## INTS9 (Integrator complex subunit 9) in Sus scrofa

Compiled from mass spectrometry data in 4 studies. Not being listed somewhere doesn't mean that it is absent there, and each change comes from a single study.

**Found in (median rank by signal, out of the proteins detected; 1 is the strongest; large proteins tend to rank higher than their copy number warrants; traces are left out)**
- granulosa cells: #2000 of 3100 (1 study)
- pancreatic ductal organoids: #3600 of 8300 (1 study)
- pancreas: #3600 of 6000 (1 study)
- lung: #4200 of 6100 (1 study)